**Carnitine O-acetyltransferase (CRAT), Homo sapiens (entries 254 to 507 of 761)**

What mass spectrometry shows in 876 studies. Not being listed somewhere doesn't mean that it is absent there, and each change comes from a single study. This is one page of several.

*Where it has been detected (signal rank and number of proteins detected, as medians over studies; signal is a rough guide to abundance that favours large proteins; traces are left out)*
colon goblet cells: rank 2200 of 6800 (1 study)
SW480 cells: rank 2300 of 7400 (6 studies, 1200 to 3500)
neutrophils: rank 1400 of 2900 (1 study)
NCI-H929 cells: rank 2500 of 8500 (1 study)
A549-ACE2 cells: rank 2100 of 6000 (2 studies, 990 to 3200)
mobilized peripheral blood CD34+ cells: rank 2500 of 8300 (1 study)
colon organoids: rank 2000 of 5400 (2 studies, 1900 to 2100)
liver endothelial cells: rank 2500 of 8400 (1 study)
bone marrow mesenchymal stem cells: rank 2000 of 5500 (2 studies, 2000 to 2100)
osteosarcoma cells: rank 2300 of 7100 (1 study)
HFF-1 cells: rank 2300 of 7200 (2 studies, 2100 to 2600)
A549 cells: rank 2200 of 6500 (24 studies, middle half 1800 to 2800)
H1944 cells: rank 1400 of 2700 (1 study)
glioblastoma cells: rank 2200 of 6400 (5 studies, 1000 to 3300)
ovarian clear cell carcinoma cells: rank 2200 of 6100 (1 study)
colon: rank 1800 of 4400 (5 studies, 1700 to 2100)
skull bone marrow: rank 1800 of 4300 (1 study)
microglia: rank 2400 of 7200 (1 study)
Huh7 cells: rank 2400 of 7500 (8 studies, middle half 1500 to 3000)
skin fibroblasts: rank 1800 of 4100 (9 studies, middle half 1300 to 2500)
GSC456 glioblastoma stem cells: rank 2300 of 7000 (1 study)
telencephalic organoids: rank 2200 of 5900 (1 study)
Hep3B2.1-7 cells: rank 2300 of 6600 (1 study)
A549 cells (Homo sapiens with Severe acute respiratory syndrome coronavirus 2): rank 2200 of 6000 (2 studies, 1800 to 2600)
SK-N-BE(2) cells: rank 2500 of 7600 (1 study)
temporal lobe: rank 1700 of 3800 (1 study)
Huh7 cells (Homo sapiens with Severe acute respiratory syndrome coronavirus 2): rank 2500 of 7600 (1 study)
NUGC cells: rank 1400 of 2200 (1 study)
MEL202 R625G-DEG cells: rank 2600 of 7900 (1 study)
cardiac microtissue: rank 1700 of 3300 (1 study)
A549 cells (Homo sapiens with Influenza B virus): rank 2100 of 5300 (1 study)
placenta barrier model: rank 2400 of 7000 (1 study)
aortic endothelial cells: rank 2300 of 6100 (2 studies, 2100 to 2400)
lung: rank 2500 of 7300 (4 studies, 630 to 3400)
H1299 cells: rank 2500 of 7300 (3 studies, 1500 to 3500)
fibroblasts: rank 2200 of 5700 (6 studies, 1200 to 3000)
MDA-MB-231 cells: rank 2300 of 6300 (16 studies, middle half 1900 to 3000)
brain endothelial cells: rank 2700 of 8500 (1 study)
liver metastasis: rank 2500 of 7000 (1 study)
HUVEC: rank 2400 of 6500 (5 studies, 2000 to 2800)
QH cells: rank 1800 of 3500 (1 study)
urothelial cells (Homo sapiens with BK polyomavirus): rank 2600 of 7500 (1 study)
Tig120 fibroblasts: rank 1700 of 3500 (1 study)
NCI-H2030 cells: rank 2400 of 6200 (1 study)
LS174T cells: rank 2300 of 6000 (1 study)
urothelial tumoroids: rank 1800 of 3800 (1 study)
skin: rank 1800 of 3700 (7 studies, 540 to 3100)
endothelial cells: rank 2000 of 4300 (1 study)
KM12L4a cells: rank 2200 of 5600 (1 study)
LNCaP cells: rank 2300 of 6100 (6 studies, 1200 to 3600)
iPSC-derived endothelial cells: rank 2500 of 6700 (1 study)
urothelial cells: rank 2600 of 7500 (1 study)
DLD-1 cells: rank 1900 of 3800 (9 studies, middle half 1200 to 2000)
lung microvascular endothelial cells: rank 2100 of 4600 (1 study)
kidney tubular epithelial cells: rank 2900 of 9200 (1 study)
Ewing sarcoma xenograft tumors (Homo sapiens with Mus musculus): rank 2300 of 5600 (1 study)
HPAF-II cells: rank 2100 of 4900 (1 study)
colorectal tumor: rank 2200 of 5100 (4 studies, 1600 to 2800)
OV231 cells: rank 2600 of 7200 (1 study)
ARPE-19 cells: rank 2500 of 6600 (2 studies, 2000 to 3000)
myotubes: rank 1900 of 3700 (2 studies, 1100 to 2600)
brain organoids (Homo sapiens with Oropouche virus): rank 2200 of 5200 (1 study)
intrahepatic cholangiocarcinoma cell lines: rank 1600 of 2700 (1 study)
monocyte-derived macrophages: rank 2400 of 5700 (6 studies, 1100 to 3000)
RPE1 cells: rank 2200 of 5100 (2 studies, 1800 to 2600)
jejunal enteroids: rank 2600 of 6700 (1 study)
appendix: rank 1400 of 2000 (1 study)
peripheral blood AML blasts: rank 2300 of 5500 (1 study)
A549-hACE2 cells: rank 2600 of 6700 (1 study)
UMRC-2 cells: rank 1500 of 2400 (1 study)
NCI-H1975 cells: rank 2800 of 7900 (1 study)
DKFZ-BT40 cells: rank 2400 of 5600 (1 study)
pancreatic β-like cell spheroids: rank 1500 of 2400 (1 study)
mitral valve: rank 1700 of 3000 (1 study)
BxPC-3 cells: rank 1800 of 3400 (2 studies)
transplanted colon organoids: rank 2200 of 4700 (1 study)
dental pulp stem cells: rank 2100 of 4400 (1 study)
occipital cortex: rank 2000 of 3800 (1 study)
trophoblast stem cells: rank 2300 of 5200 (2 studies, 1700 to 2900)
intestinal epithelial cell monolayers: rank 2400 of 5500 (1 study)
anus: rank 1600 of 2600 (1 study)
A549-hACE2 cells (Homo sapiens with Severe acute respiratory syndrome coronavirus 2): rank 2700 of 6700 (1 study)
prostate cancer cells: rank 3200 of 9600 (1 study)
SK-N-SH cells (Homo sapiens with Severe acute respiratory syndrome coronavirus 2): rank 2200 of 4600 (1 study)
H4 cells: rank 2300 of 5100 (1 study)
SNU-C5 cells (Homo sapiens with Escherichia coli): rank 3100 of 9100 (1 study)
HFFF2 cells (Homo sapiens with Human betaherpesvirus 5): rank 2700 of 6800 (1 study)
placenta: rank 1600 of 2500 (1 study)
luminal progenitor cells: rank 2500 of 5800 (1 study)
internal thoracic artery endothelial cells: rank 1800 of 3000 (1 study)
medulloblastoma: rank 2900 of 7700 (2 studies, 1900 to 3800)
tonsil: rank 2300 of 5000 (1 study)
skull: rank 2400 of 5100 (1 study)
TT cells: rank 3000 of 8100 (1 study)
OVCAR-8 cells: rank 2600 of 6000 (1 study)
CD4+CCR6+ T cells: rank 2300 of 5000 (1 study)
Hs 578T cells: rank 2500 of 5800 (1 study)
AML blasts: rank 2500 of 5800 (2 studies, 2400 to 2600)
RD cells: rank 2900 of 7700 (2 studies, 2000 to 3800)
AML cells: rank 2500 of 5800 (4 studies, 1600 to 3200)
KYSE-270 cells: rank 3000 of 8300 (1 study)
memory T cells: rank 2500 of 5500 (1 study)
SW620 cells: rank 2800 of 6800 (3 studies, 590 to 2900)
colon mucosa: rank 2200 of 4200 (3 studies, 1600 to 2200)
Calu-3 cells (Homo sapiens with Severe acute respiratory syndrome coronavirus 2): rank 2900 of 7400 (3 studies, 2400 to 5000)
AC16 cells: rank 2700 of 6500 (2 studies, 1600 to 3800)
1321N1 cells: rank 3500 of 11000 (1 study)
liver sinusoidal endothelial cells: rank 2800 of 6800 (1 study)
naive T cells: rank 2500 of 5400 (1 study)
thyroid gland: rank 2200 of 4100 (2 studies, 1600 to 2800)
vertebra bone marrow: rank 2500 of 5400 (1 study)
THP-1 macrophages (Homo sapiens with Vaccinia virus): rank 2900 of 7200 (1 study)
ovarian carcinoma: rank 2300 of 4400 (1 study)
hTERT RPE-1 cells: rank 3100 of 7800 (2 studies, 2500 to 3600)
monocytes: rank 2000 of 3400 (2 studies, 2000 to 2100)
neuroepithelial stem cells: rank 2000 of 3200 (1 study)
giant cell tumor of bone cells: rank 2900 of 7000 (1 study)
colorectal adenoma: rank 2800 of 6300 (2 studies, 2100 to 3400)
LX-2 cells: rank 3000 of 7300 (2 studies, 2800 to 3200)
MFM223 and MDA-MB-231 cells: rank 2900 of 6900 (1 study)
CD4+ CAR-T cells: rank 2500 of 5100 (1 study)
IMR-90 cells: rank 3000 of 7500 (1 study)
pluripotent stem cell-derived neurons: rank 2200 of 4100 (1 study)
parietal cortex: rank 2100 of 3700 (1 study)
bile duct: rank 2400 of 4600 (1 study)
embryonic stem cells: rank 3400 of 9300 (2 studies, 3300 to 3500)
KGN cells: rank 2300 of 4100 (3 studies, 1900 to 2600)
LS1034 cells: rank 3100 of 7900 (1 study)
COR-L24 cells: rank 3300 of 8500 (1 study)
vertebra: rank 2700 of 5700 (1 study)
Huh-7 Lunet cells: rank 1900 of 2700 (1 study)
anterior lens capsule: rank 2700 of 5500 (1 study)
foreskin fibroblasts: rank 2600 of 5100 (2 studies, 1500 to 3700)
pelvis bone marrow: rank 2700 of 5500 (1 study)
iPSC-derived myoblasts: rank 2700 of 5700 (1 study)
EA.hy926 cells: rank 3200 of 7900 (2 studies, 2900 to 3500)
NB1 cells: rank 3300 of 8300 (2 studies, 2600 to 4000)
SNU-C5 cells: rank 3200 of 8000 (1 study)
GP2d cells: rank 2900 of 6200 (1 study)
VL-17A cells: rank 2800 of 6100 (1 study)
oral squamous cell carcinoma: rank 2400 of 4600 (1 study)
coronary artery smooth muscle cells: rank 2200 of 3600 (2 studies, 1900 to 2500)
lung tumor: rank 2700 of 5700 (4 studies, 2300 to 4500)
cholangiocytes: rank 3200 of 7500 (1 study)
pelvis: rank 2700 of 5400 (1 study)
peripheral blood leukemia cells: rank 2700 of 5600 (3 studies, 2300 to 3100)
pleura: rank 2700 of 5500 (1 study)
SW48 cells: rank 2100 of 3400 (1 study)
THP-1 cells (Homo sapiens with Semliki Forest virus): rank 2600 of 4900 (1 study)
THP-1 cells: rank 2600 of 5100 (9 studies, middle half 1900 to 3700)
HFFF2 cells: rank 3000 of 6700 (1 study)
limbal epithelial stem cells: rank 2400 of 4100 (1 study)
SK-N-SH cells: rank 2100 of 3300 (1 study)
ovarian tumor: rank 3200 of 7300 (3 studies, 1200 to 3200)
MM.1S cells: rank 3100 of 6800 (3 studies, 2900 to 4400)
OCI-AML3 cells: rank 2700 of 5200 (2 studies)
cartilage chondrocytes: rank 2100 of 3100 (1 study)
lentoid bodies: rank 3500 of 8700 (1 study)
A549-ACE2 cells (Homo sapiens with Severe acute respiratory syndrome-related coronavirus): rank 2800 of 5700 (1 study)
dermal lymphatic endothelial cells: rank 2600 of 4600 (1 study)
THP-1 macrophages: rank 2800 of 5500 (7 studies, 1400 to 3100)
CD34+ bone marrow cells: rank 2400 of 4100 (1 study)
DU145 cells: rank 3000 of 6200 (2 studies, 2500 to 3400)
Panc-1 cells: rank 3400 of 7800 (3 studies, 3000 to 3500)
rectal cancer: rank 2400 of 4000 (1 study)
urinary bladder: rank 2600 of 4600 (1 study)
293T cells: rank 3400 of 7600 (1 study)
Kasumi-1 cells: rank 2800 of 5000 (2 studies, 2300 to 3200)
MCF10A cells: rank 3300 of 7400 (3 studies, 2400 to 4900)
293T cells (Homo sapiens with Severe acute respiratory syndrome coronavirus 2): rank 3400 of 7600 (1 study)
bronchial epithelial cells: rank 2600 of 4600 (2 studies, 1900 to 3400)
leukemic stem/progenitor cells: rank 3500 of 7800 (1 study)
organotypic epidermis: rank 3200 of 6700 (1 study)
1BR3-hTERT cells: rank 3400 of 7400 (1 study)
H460 cells: rank 3200 of 6500 (1 study)
gastric cancer cell lines: rank 3400 of 7500 (1 study)
U937 cells: rank 2600 of 4400 (1 study)
teratoma: rank 2300 of 3400 (1 study)
A375 cells: rank 3300 of 6900 (4 studies, 2700 to 5100)
OKF6/TERT1 cells: rank 2600 of 4100 (1 study)
SCC13 cells: rank 2700 of 4400 (1 study)
nasal epithelium ALI culture (Homo sapiens with Severe acute respiratory syndrome coronavirus 2): rank 2700 of 4300 (1 study)
mesenchymal stem cells: rank 3200 of 6300 (3 studies, 1900 to 3600)
head and neck squamous cell carcinoma tumor: rank 3900 of 9200 (1 study)
OV81.2 cells: rank 3500 of 7200 (1 study)
SU.86.86 cells: rank 3600 of 7900 (1 study)
cancer cell lines: rank 3400 of 6900 (2 studies, 2600 to 4200)
lung adenocarcinoma cells: rank 3500 of 7100 (2 studies, 3200 to 3800)
HUVEC-CS cells: rank 3200 of 5900 (1 study)
MOLM-13 cells: rank 3400 of 6600 (2 studies, 1500 to 5200)
nasal epithelium ALI culture: rank 2700 of 4300 (1 study)
femoral artery: rank 2500 of 3600 (1 study)
low-grade serous ovarian carcinoma cell lines: rank 3100 of 5500 (1 study)
umbilical vein endothelial cells: rank 3200 of 5900 (3 studies, 2400 to 3400)
skin-derived mast cells: rank 2700 of 4100 (1 study)
BJ-5ta cells: rank 3400 of 6400 (1 study)
Jurkat cells: rank 3600 of 7500 (4 studies, 3000 to 5100)
cardiac fibroblasts: rank 2600 of 3900 (1 study)
monocyte-derived mature dendritic cells (Homo sapiens with Human alphaherpesvirus 1): rank 2600 of 3900 (1 study)
MelJuSo cells: rank 3400 of 6700 (1 study)
KG-1a cells: rank 3300 of 6000 (1 study)
CD4+ T cells: rank 3800 of 7700 (2 studies, 3600 to 3900)
aortic smooth muscle cells: rank 3100 of 5300 (1 study)
monocyte-derived mature dendritic cells (Homo sapiens with Human alphaherpesvirus 2): rank 2700 of 3900 (1 study)
BeWo b30 cells: rank 2700 of 4000 (1 study)
coronary artery endothelial cells: rank 3000 of 4800 (2 studies, 2700 to 3300)
Calu-3 cells: rank 3700 of 7400 (2 studies, 2600 to 4800)
KURAMOCHI cells: rank 3100 of 5100 (1 study)
WM239A cells: rank 3700 of 7200 (1 study)
K029A cells: rank 3500 of 6600 (1 study)
skin organoid epidermis: rank 3700 of 7100 (1 study)
bladder cancer cell lines: rank 3100 of 4900 (1 study)
LM2 cells: rank 3800 of 7400 (1 study)
brain microvascular endothelial cells: rank 3100 of 5100 (4 studies, 2800 to 4100)
HEK293T cells: rank 3500 of 6300 (18 studies, middle half 2800 to 3800)
H441 cells: rank 3900 of 7700 (2 studies, 3800 to 4000)
CD8+ CAR-T cells: rank 3500 of 6400 (1 study)
neural stem cells: rank 4100 of 8400 (2 studies, 3800 to 4400)
SH-SY5Y cells: rank 3900 of 7500 (11 studies, middle half 2900 to 4400)
Huh7 xenograft tumor (Homo sapiens with Mus musculus): rank 3000 of 4400 (1 study)
HEK293 cells: rank 3900 of 7800 (14 studies, middle half 3100 to 4300)
HMy2.C1R cells: rank 3900 of 7700 (1 study)
MV4-11 cells: rank 3800 of 7000 (4 studies, 2900 to 4000)
SKOV3-IP1 cells: rank 3600 of 6300 (1 study)
OVSAHO cells: rank 3200 of 5000 (1 study)
EGI-1 cells: rank 3400 of 5800 (1 study)
OVCAR-3 cells: rank 4200 of 8700 (2 studies, 3800 to 4600)
MM6 cells: rank 3500 of 5900 (1 study)
Mono-Mac-6 cells: rank 3500 of 6000 (1 study)
OCI-AML5 cells: rank 3500 of 5900 (1 study)
HT-1080 cells: rank 4300 of 8500 (2 studies)
keratinocytes: rank 3300 of 4900 (1 study)
T-ALL cells: rank 4000 of 7500 (1 study)
EBC-1 cells: rank 3900 of 7100 (1 study)
NCI-H292 cells: rank 3600 of 6000 (1 study)
HPNE cells: rank 3400 of 4900 (1 study)
HaCaT cells: rank 4600 of 9000 (2 studies, 4300 to 4800)
skin tumor: rank 3900 of 6500 (1 study)
Merkel cell carcinoma xenograft tumor (Homo sapiens with Mus musculus): rank 5100 of 11000 (1 study)
JJN-3 cells: rank 4500 of 8400 (1 study)
K562 cells: rank 4200 of 7500 (8 studies, middle half 3300 to 4400)
neural progenitor cells: rank 4200 of 7300 (3 studies, 1700 to 4700)
NB4 cells: rank 3800 of 6000 (1 study)
bronchial epithelial cells (Homo sapiens with Severe acute respiratory syndrome-related coronavirus): rank 3600 of 5400 (1 study)
MCF7 cells: rank 4000 of 6600 (5 studies, 980 to 4300)
LM3 cells: rank 3600 of 5300 (1 study)
SK-MEL-28 cells: rank 5200 of 11000 (1 study)
PC-3 cells: rank 4600 of 8300 (2 studies, 3200 to 5900)
blastocyst: rank 3800 of 5800 (1 study)
KG-1 cells: rank 3900 of 6000 (1 study)
U2OS cells: rank 4800 of 8700 (3 studies, 4000 to 5800)
KBM-7 cells: rank 4400 of 7500 (1 study)
OPM-2 cells: rank 4600 of 8100 (1 study)
HAP1 cells: rank 4500 of 7600 (5 studies, 2900 to 4700)